## Cell surface proteome of unstimulated primary human CD14+ monocytes (1 to 249 of 498)

CD14+ monocytes isolated from the blood of healthy donors were cultured overnight in serum-free medium without stimulation. Surface glycoproteins were labelled with biotin on intact cells by mild periodate oxidation, then captured on streptavidin after lysis. These cells were the unstimulated reference in a study of type I interferon effects at the cell surface.

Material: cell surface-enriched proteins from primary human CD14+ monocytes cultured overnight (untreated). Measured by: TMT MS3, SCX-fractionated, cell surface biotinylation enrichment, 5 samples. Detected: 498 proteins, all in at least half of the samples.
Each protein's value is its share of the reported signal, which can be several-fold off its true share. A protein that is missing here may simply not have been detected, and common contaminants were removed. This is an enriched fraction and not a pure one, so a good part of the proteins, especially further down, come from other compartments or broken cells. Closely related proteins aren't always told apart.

| gene | protein name | amount (ppm) | known location |
| --- | --- | --- | --- |
| CD44 | CD44 antigen | 46000 | cell membrane and cell projection |
| LRP1 | Prolow-density lipoprotein receptor-related protein 1 | 23000 | cell membrane and membrane |
| PTPRC | Receptor-type tyrosine-protein phosphatase C | 17000 | cell membrane and membrane raft |
| ITGB2 | Integrin beta-2 | 16000 | cell membrane and membrane raft |
| ITGB1 | Integrin beta-1 | 16000 | cell membrane and cell projection |
| ANPEP | Aminopeptidase N | 15000 | cell membrane |
| AHNAK | Neuroblast differentiation-associated protein AHNAK | 12000 | nucleus |
| CD101 | Immunoglobulin superfamily member 2 | 9100 | membrane |
| HSPA5 | Endoplasmic reticulum chaperone BiP | 8700 | endoplasmic reticulum and melanosome |
| TLN1 | Talin-1 | 8400 | cell projection and ruffle membrane |
| LILRB1 | Leukocyte immunoglobulin-like receptor subfamily B member 1 | 8400 | cell membrane and secreted |
| ICAM3 | Intercellular adhesion molecule 3 | 7700 | membrane |
| ITGAL | Integrin alpha-L | 7600 | cell membrane |
| FLNA | Filamin-A | 7400 | cytoplasm and cell cortex |
| VIM | Vimentin | 7300 | cytoplasm and cytoskeleton |
| PECAM1 | Platelet endothelial cell adhesion molecule | 7300 | cell membrane and membrane raft |
| BSG | Basigin | 7200 | melanosome and cell membrane |
| PTPRJ | Receptor-type tyrosine-protein phosphatase eta | 6800 | cell membrane and cell projection |
| GLG1 | Golgi apparatus protein 1 | 6800 | Golgi and cytoplasm |
| TLR2 | Toll-like receptor 2 | 6800 | membrane and cytoplasmic vesicle |
| SLC2A3 | Solute carrier family 2, facilitated glucose transporter member 3 | 6500 | cell membrane and perikaryon |
| GAPDH | Glyceraldehyde-3-phosphate dehydrogenase | 6500 | cytoplasm and cytosol |
| SIRPA | Tyrosine-protein phosphatase non-receptor type substrate 1 | 6000 | membrane |
| PLXNC1 | Plexin-C1 | 5800 | membrane |
| ITGAM | Integrin alpha-M | 5800 | cell membrane and membrane raft |
| H2BC18 | Histone H2B type 2-F | 5700 | nucleus and chromosome |
| FCGR2A | Low affinity immunoglobulin gamma Fc region receptor II-a | 5700 | cell membrane |
| NRP1 | Neuropilin-1 | 5500 | secreted and mitochondrion |
| GGT1 | Glutathione hydrolase 1 proenzyme | 5500 | cell membrane |
| PLEC | Plectin | 5300 | cytoplasm and cytoskeleton |
| MSN | Moesin | 5100 | cell membrane and cytoplasm |
| ITGA5 | Integrin alpha-5 | 5100 | cell membrane and cell junction |
| SPN | Leukosialin | 5000 | membrane and cell projection |
| GSN | Gelsolin | 4900 | cytoplasm and cytoskeleton |
| ANXA1 | Annexin A1 | 4800 | nucleus and cytoplasm |
| LILRB2 | Leukocyte immunoglobulin-like receptor subfamily B member 2 | 4800 | cell membrane |
| ITGAX | Integrin alpha-X | 4800 | membrane |
| ANXA2 | Annexin A2 | 4800 | secreted and extracellular space |
| P4HB | Protein disulfide-isomerase | 4700 | endoplasmic reticulum and melanosome |
| C5AR1 | C5a anaphylatoxin chemotactic receptor 1 | 4300 | cell membrane and cytoplasmic vesicle |
| CYBB | NADPH oxidase 2 | 4300 | cell membrane |
| MYH9 | Myosin-9 | 4200 | cytoplasm and cytoskeleton |
| HLA-A | HLA class I histocompatibility antigen, A alpha chain | 4100 | cell membrane and endoplasmic reticulum |
| PLXNB2 | Plexin-B2 | 4100 | cell membrane |
| PDIA3 | Protein disulfide-isomerase A3 | 4100 | endoplasmic reticulum and melanosome |
| HSPA8 | Heat shock cognate 71 kDa protein | 4100 | cytoplasm and melanosome |
| HLA-DRB1 | HLA class II histocompatibility antigen, DRB1 beta chain | 4000 | cell membrane and endoplasmic reticulum |
| TREM1 | Triggering receptor expressed on myeloid cells 1 | 4000 | cell membrane and secreted |
| IGF2R | Cation-independent mannose-6-phosphate receptor | 4000 | Golgi and endosome membrane |
| H1-5 | Histone H1.5 | 3900 | nucleus and chromosome |
| CD55 | Complement decay-accelerating factor | 3900 | cell membrane and secreted |
| CD163 | Scavenger receptor cysteine-rich type 1 protein M130 | 3800 | secreted and cell membrane |
| PKM | Pyruvate kinase PKM | 3700 | cytoplasm and nucleus |
| AFM | Afamin | 3600 | secreted |
| H4C1 | Histone H4 | 3500 | nucleus and chromosome |
| ATP1A1 | Sodium/potassium-transporting ATPase subunit alpha-1 | 3500 | cell membrane and basolateral cell membrane |
| NCL | Nucleolin | 3500 | nucleus and nucleolus |
| ADAM10 | Disintegrin and metalloproteinase domain-containing protein 10 | 3400 | cell membrane and Golgi |
| IL1RAP | Interleukin-1 receptor accessory protein | 3400 | cell membrane and secreted |
| LY75 | Lymphocyte antigen 75 | 3400 | membrane |
| PLXND1 | Plexin-D1 | 3400 | cell membrane and cell projection |
| TFRC | Transferrin receptor protein 1 | 3400 | cell membrane and melanosome |
| LAMP1 | Lysosome-associated membrane glycoprotein 1 | 3400 | lysosome and endosome membrane |
| ALOX15 | Polyunsaturated fatty acid lipoxygenase ALOX15 | 3300 | cytoplasm and cytosol |
| HSP90AA1 | Heat shock protein HSP 90-alpha | 3300 | nucleus and cytoplasm |
| BST1 | ADP-ribosyl cyclase/cyclic ADP-ribose hydrolase 2 | 3300 | cell membrane |
| CEMIP2 | Cell surface hyaluronidase CEMIP2 | 3300 | cell membrane |
| CFL1 | Cofilin-1 | 3300 | nucleus and cytoplasm |
| ANO6 | Anoctamin-6 | 3200 | cell membrane |
| TALDO1 | Transaldolase | 3200 | nucleus and cytoplasm |
| SIGLEC9 | Sialic acid-binding Ig-like lectin 9 | 3200 | membrane |
| ITGAV | Integrin alpha-V | 3200 | cell membrane and cell junction |
| F11R | Junctional adhesion molecule A | 3200 | cell junction and tight junction |
| LSP1 | Lymphocyte-specific protein 1 | 3200 | cell membrane |
| CAP1 | Adenylyl cyclase-associated protein 1 | 3200 | cell membrane |
| ICAM1 | Intercellular adhesion molecule 1 | 3100 | membrane |
| HLA-C | HLA class I histocompatibility antigen, C alpha chain | 3100 | cell membrane and endoplasmic reticulum |
| LMNA | Prelamin-A/C | 3100 | nucleus and nucleoplasm |
| MPO | Myeloperoxidase | 3100 | lysosome |
| MCCC1 | Methylcrotonoyl-CoA carboxylase subunit alpha, mitochondrial | 3000 | mitochondrion |
| ITGA1 | Integrin alpha-1 | 2900 | membrane |
| ADAM8 | Disintegrin and metalloproteinase domain-containing protein 8 | 2900 | membrane |
| SLC43A2 | Large neutral amino acids transporter small subunit 4 | 2900 | cell membrane and basolateral cell membrane |
| ADCY7 | Adenylate cyclase type 7 | 2900 | membrane |
| ITGA6 | Integrin alpha-6 | 2900 | cell membrane |
| HNRNPK | Heterogeneous nuclear ribonucleoprotein K | 2900 | cytoplasm and nucleus |
| CPM | Carboxypeptidase M | 2900 | cell membrane |
| SLC30A1 | Proton-coupled zinc antiporter SLC30A1 | 2900 | cell membrane and basolateral cell membrane |
| PTGS2 | Prostaglandin G/H synthase 2 | 2800 | microsome membrane and endoplasmic reticulum |
| ABCC1 | Multidrug resistance-associated protein 1 | 2800 | cell membrane and basolateral cell membrane |
| ADAM17 | Disintegrin and metalloproteinase domain-containing protein 17 | 2800 | cell membrane |
| SLC12A6 | Solute carrier family 12 member 6 | 2800 | cell membrane and basolateral cell membrane |
| YWHAE | 14-3-3 protein epsilon | 2800 | nucleus and cytoplasm |
| MMP14 | Matrix metalloproteinase-14 | 2700 | cell membrane and melanosome |
| RNF149 | E3 ubiquitin-protein ligase RNF149 | 2700 | membrane |
| H3C1 | Histone H3.1 | 2700 | nucleus and chromosome |
| NCSTN | Nicastrin | 2700 | membrane and cytoplasmic vesicle membrane |
| ACACA | Acetyl-CoA carboxylase 1 | 2700 | cytoplasm and cytosol |
| SLC43A3 | Equilibrative nucleobase transporter 1 | 2700 | basolateral cell membrane |
| CD14 | Monocyte differentiation antigen CD14 | 2700 | cell membrane and secreted |
| PTPRA | Receptor-type tyrosine-protein phosphatase alpha | 2700 | cell membrane and cell junction |
| SLC12A7 | Solute carrier family 12 member 7 | 2700 | cell membrane |
| ALCAM | CD166 antigen | 2700 | cell membrane and cell projection |
| ENO1 | Alpha-enolase | 2700 | cytoplasm and cell membrane |
| ABCC4 | ATP-binding cassette sub-family C member 4 | 2600 | basolateral cell membrane and apical cell membrane |
| IL2RG | Cytokine receptor common subunit gamma | 2600 | cell membrane and cell surface |
| PGK1 | Phosphoglycerate kinase 1 | 2600 | cytoplasm and cytosol |
| EEF1A1P5 | Putative elongation factor 1-alpha-like 3 | 2600 | cytoplasm |
| S100A6 | Protein S100-A6 | 2500 | nucleus and cytoplasm |
| CAPG | Macrophage-capping protein | 2500 | nucleus and cytoplasm |
| THBS1 | Thrombospondin-1 | 2500 | secreted and cell surface |
| PPIA | Peptidyl-prolyl cis-trans isomerase A | 2500 | cytoplasm and secreted |
| ITGA4 | Integrin alpha-4 | 2500 | membrane |
| ATP1B3 | Sodium/potassium-transporting ATPase subunit beta-3 | 2500 | apical cell membrane and basolateral cell membrane |
| LDLR | Low-density lipoprotein receptor | 2400 | cell membrane and membrane |
| CD300A | CMRF35-like molecule 8 | 2400 | cell membrane |
| ATP5F1A | ATP synthase F(1) complex subunit alpha, mitochondrial | 2400 | mitochondrion and cell membrane |
| MAN2A1 | Alpha-mannosidase 2 | 2400 | Golgi |
| AQP9 | Aquaporin-9 | 2400 | cell membrane and basolateral cell membrane |
| SLC44A2 | Choline transporter-like protein 2 | 2400 | cell membrane and mitochondrion |
| SLC4A7 | Sodium bicarbonate cotransporter 3 | 2400 | basolateral cell membrane and apical cell membrane |
| HSPD1 | 60 kDa heat shock protein, mitochondrial | 2300 | mitochondrion |
| SEMA4D | Semaphorin-4D | 2300 | cell membrane |
| M6PR | Cation-dependent mannose-6-phosphate receptor | 2300 | lysosome |
| VCL | Vinculin | 2300 | cell membrane and cell junction |
| SLC4A2 | Anion exchange protein 2 | 2300 | apical cell membrane and basolateral cell membrane |
| MDH1 | Malate dehydrogenase, cytoplasmic | 2300 | cytoplasm and cytosol |
| RAC1 | Ras-related C3 botulinum toxin substrate 1 | 2300 | cell membrane and melanosome |
| CD48 | CD48 antigen | 2300 | cell membrane and membrane raft |
| UBC | Polyubiquitin-C | 2200 | cytoplasm and nucleus |
| ERP44 | Endoplasmic reticulum resident protein 44 | 2200 | endoplasmic reticulum |
| EEF2 | Elongation factor 2 | 2200 | cytoplasm and nucleus |
| LCP1 | Plastin-2 | 2200 | cytoplasm and cytoskeleton |
| HSP90B1 | Endoplasmin | 2200 | endoplasmic reticulum and sarcoplasmic reticulum lumen |
| ATP13A3 | Polyamine-transporting ATPase 13A3 | 2100 | recycling endosome membrane and early endosome membrane |
| MMRN1 | Multimerin-1 | 2100 | secreted |
| TPI1 | Triosephosphate isomerase | 2100 | cytoplasm |
| RPN1 | Dolichyl-diphosphooligosaccharide--protein glycosyltransferase subunit 1 | 2100 | endoplasmic reticulum and melanosome |
| SEMA4B | Semaphorin-4B | 2100 | membrane |
| NECTIN2 | Nectin-2 | 2100 | cell membrane |
| CD46 | Membrane cofactor protein | 2100 | cytoplasmic vesicle and secretory vesicle |
| LILRB4 | Leukocyte immunoglobulin-like receptor subfamily B member 4 | 2000 | cell membrane |
| DSP | Desmoplakin | 2000 | cell junction and desmosome |
| HLA-DRA | HLA class II histocompatibility antigen, DR alpha chain | 2000 | cell membrane and endoplasmic reticulum |
| SEMA6B | Semaphorin-6B | 2000 | cell membrane |
| CLTC | Clathrin heavy chain 1 | 2000 | cytoplasmic vesicle membrane and membrane |
| ARHGDIB | Rho GDP-dissociation inhibitor 2 | 2000 | cytoplasm and cytosol |
| IQGAP1 | Ras GTPase-activating-like protein IQGAP1 | 2000 | cell membrane and nucleus |
| CD36 | Platelet glycoprotein 4 | 1900 | cell membrane and membrane raft |
| F13A1 | Coagulation factor XIII A chain | 1900 | cytoplasm and secreted |
| SH3BGRL3 | SH3 domain-binding glutamic acid-rich-like protein 3 | 1900 | cytoplasm and cytosol |
| ANXA6 | Annexin A6 | 1900 | cytoplasm and melanosome |
| TKT | Transketolase | 1900 |  |
| GPR84 | G-protein coupled receptor 84 | 1900 | cell membrane |
| CAPZB | F-actin-capping protein subunit beta | 1900 | cytoplasm and cytoskeleton |
| HNRNPU | Heterogeneous nuclear ribonucleoprotein U | 1800 | nucleus and chromosome |
| EMB | Embigin | 1800 | cell membrane and synapse |
| SELP | P-selectin | 1800 | cell membrane |
| GNAI2 | Guanine nucleotide-binding protein G(i) subunit alpha-2 | 1800 | cytoplasm and cytoskeleton |
| LUC7L2 | Putative RNA-binding protein Luc7-like 2 | 1800 | nucleus and nucleoplasm |
| EVI2B | Protein EVI2B | 1800 | membrane |
| STAB1 | Stabilin-1 | 1800 | membrane |
| ALDOA | Fructose-bisphosphate aldolase A | 1800 | cytoplasm and myofibril |
| ADGRE5 | Adhesion G protein-coupled receptor E5 | 1800 | cell membrane and secreted |
| PRDX1 | Peroxiredoxin-1 | 1800 | cytoplasm and melanosome |
| SLC25A5 | ADP/ATP translocase 2 | 1800 | mitochondrion and membrane |
| SLC22A4 | Solute carrier family 22 member 4 | 1800 | apical cell membrane and basal cell membrane |
| PRKCB | Protein kinase C beta type | 1800 | cytoplasm and nucleus |
| CD33 | Myeloid cell surface antigen CD33 | 1700 | cell membrane and peroxisome |
| SCARB2 | Lysosome membrane protein 2 | 1700 | lysosome |
| CD300LF | CMRF35-like molecule 1 | 1700 | cell membrane |
| CD47 | Leukocyte surface antigen CD47 | 1700 | cell membrane |
| CALR | Calreticulin | 1700 | endoplasmic reticulum and cytoplasm |
| ENTPD1 | Ectonucleoside triphosphate diphosphohydrolase 1 | 1700 | membrane and caveola |
| ARGLU1 | Arginine and glutamate-rich protein 1 | 1700 | nucleus and chromosome |
| CLEC4A | C-type lectin domain family 4 member A | 1700 | cell membrane |
| TPM4 | Tropomyosin alpha-4 chain | 1700 | cytoplasm and cytoskeleton |
| P2RX7 | P2X purinoceptor 7 | 1700 | cell membrane |
| FAM234A | Protein FAM234A | 1700 | membrane |
| SIGLEC5 | Sialic acid-binding Ig-like lectin 5 | 1600 | membrane |
| CD93 | Complement component C1q receptor | 1600 | cell membrane |
| CLU | Clusterin | 1600 | secreted and cytoplasm |
| NOTCH2 | Neurogenic locus notch homolog protein 2 | 1600 | cell membrane and nucleus |
| CAST | Calpastatin | 1600 |  |
| SLC3A2 | Amino acid transporter heavy chain SLC3A2 | 1600 | apical cell membrane and cell membrane |
| P62158 |  | 1600 |  |
| NIBAN2 | Protein Niban 2 | 1600 | cytoplasm and cytosol |
| TLR8 | Toll-like receptor 8 | 1600 | endosome membrane |
| HNRNPD | Heterogeneous nuclear ribonucleoprotein D0 | 1500 | nucleus and cytoplasm |
| NPTN | Neuroplastin | 1500 | cell membrane and postsynaptic density |
| SLC1A5 | Neutral amino acid transporter B(0) | 1500 | cell membrane and melanosome |
| MNDA | Myeloid cell nuclear differentiation antigen | 1500 | nucleus and cytoplasm |
| ARPC5 | Actin-related protein 2/3 complex subunit 5 | 1500 | cytoplasm and cytoskeleton |
| GPR183 | G-protein coupled receptor 183 | 1500 | cell membrane |
| ESAM | Endothelial cell-selective adhesion molecule | 1500 | cell junction and adherens junction |
| FCGR3A | Low affinity immunoglobulin gamma Fc region receptor III-A | 1500 | cell membrane and secreted |
| ANTXR2 | Anthrax toxin receptor 2 | 1500 | cell membrane and endoplasmic reticulum |
| RPS3A | Small ribosomal subunit protein eS1 | 1400 | cytoplasm and nucleus |
| RPL27 | Large ribosomal subunit protein eL27 | 1400 | cytoplasm and cytosol |
| CD63 | CD63 antigen | 1400 | cell membrane and lysosome |
| IDH1 | Isocitrate dehydrogenase [NADP] cytoplasmic | 1400 | cytoplasm and cytosol |
| ANXA11 | Annexin A11 | 1400 | cytoplasm and melanosome |
| LGALS1 | Galectin-1 | 1400 | secreted and extracellular space |
| TPM1 | Tropomyosin alpha-1 chain | 1400 | cytoplasm and cytoskeleton |
| C1R | Complement C1r subcomponent | 1400 | secreted and cell surface |
| S100A8 | Protein S100-A8 | 1400 | secreted and cytoplasm |
| IL3RA | Interleukin-3 receptor subunit alpha | 1400 | cell membrane |
| PCBP2 | Poly(rC)-binding protein 2 | 1400 | nucleus and cytoplasm |
| G6PD | Glucose-6-phosphate 1-dehydrogenase | 1400 | cytoplasm and cytosol |
| SLCO4A1 | Solute carrier organic anion transporter family member 4A1 | 1400 | cell membrane |
| PPIB | Peptidyl-prolyl cis-trans isomerase B | 1300 | virion and endoplasmic reticulum |
| TLR5 | Toll-like receptor 5 | 1300 | cell membrane |
| VWF | von Willebrand factor | 1300 | secreted and extracellular space |
| INSR | Insulin receptor | 1300 | cell membrane and late endosome |
| TUBA1B | Tubulin alpha-1B chain | 1300 | cytoplasm and cytoskeleton |
| ADAM9 | Disintegrin and metalloproteinase domain-containing protein 9 | 1300 | cell membrane and secreted |
| HSPA1B | Heat shock 70 kDa protein 1B | 1300 | cytoplasm and cytoskeleton |
| RPS18 | Small ribosomal subunit protein uS13 | 1300 | cytoplasm |
| LNPEP | Leucyl-cystinyl aminopeptidase | 1300 | cell membrane and secreted |
| CD53 | Leukocyte surface antigen CD53 | 1300 | cell membrane and cell junction |
| ACTN4 | Alpha-actinin-4 | 1300 | nucleus and cytoplasm |
| TCOF1 | Treacle protein | 1300 | nucleus and nucleolus |
| GP5 | Platelet glycoprotein V | 1300 | membrane |
| APOD | Apolipoprotein D | 1300 | secreted |
| HSP90AB1 | Heat shock protein HSP 90-beta | 1300 | cytoplasm and melanosome |
| VDAC2 | Non-selective voltage-gated ion channel VDAC2 | 1300 | mitochondrion and membrane |
| ABCC3 | ATP-binding cassette sub-family C member 3 | 1300 | basolateral cell membrane and basal cell membrane |
| CD274 | Programmed cell death 1 ligand 1 | 1300 | cell membrane and early endosome membrane |
| ABCA1 | Phospholipid-transporting ATPase ABCA1 | 1200 | cell membrane and endosome |
| SRRM1 | Serine/arginine repetitive matrix protein 1 | 1200 | nucleus |
| IDH2 | Isocitrate dehydrogenase [NADP], mitochondrial | 1200 | mitochondrion |
| ATP2B1 | Plasma membrane calcium-transporting ATPase 1 | 1200 | cell membrane and basolateral cell membrane |
| THBD | Thrombomodulin | 1200 | membrane |
| HCK | Tyrosine-protein kinase HCK | 1200 | lysosome and membrane |
| PILRA | Paired immunoglobulin-like type 2 receptor alpha | 1200 | cell membrane and secreted |
| CCRL2 | C-C chemokine receptor-like 2 | 1200 | cell membrane |
| NPM1 | Nucleophosmin | 1200 | nucleus and nucleolus |
| NRP2 | Neuropilin-2 | 1200 | membrane and secreted |
| ICAM2 | Intercellular adhesion molecule 2 | 1200 | membrane and cell projection |
| TAGLN2 | Transgelin-2 | 1200 |  |
| LRG1 | Leucine-rich alpha-2-glycoprotein | 1200 | secreted |
| CD86 | T-lymphocyte activation antigen CD86 | 1200 | cell membrane |
| SLC7A11 | Cystine/glutamate transporter | 1100 | cell membrane and cell projection |
| LTBP1 | Latent-transforming growth factor beta-binding protein 1 | 1100 | secreted and extracellular space |
| PTPRE | Receptor-type tyrosine-protein phosphatase epsilon | 1100 | cell membrane and cytoplasm |
| CSF2RA | Granulocyte-macrophage colony-stimulating factor receptor subunit alpha | 1100 | cell membrane and secreted |
| SIRPB2 | Signal-regulatory protein beta-2 | 1100 | membrane |
| CYRIB | CYFIP-related Rac1 interactor B | 1100 | membrane and mitochondrion |
| FLNC | Filamin-C | 1100 | cytoplasm and membrane |

CD44, the scavenger receptor LRP1, CD45 (PTPRC), aminopeptidase N (CD13) and the beta-2 integrin with its partners ITGAM and ITGAX rank high, together with myeloid receptors such as TLR2, SIRPA, LILRB1/2, C5AR1, FCGR2A and the phagocyte oxidase CYBB. The platelet integrin ITGA2B with ITGB3 and PECAM1 likely come in part from platelets that stay attached to monocytes after isolation. Some intracellular proteins such as ER chaperones, histones and cytoskeletal proteins are also captured by the enrichment.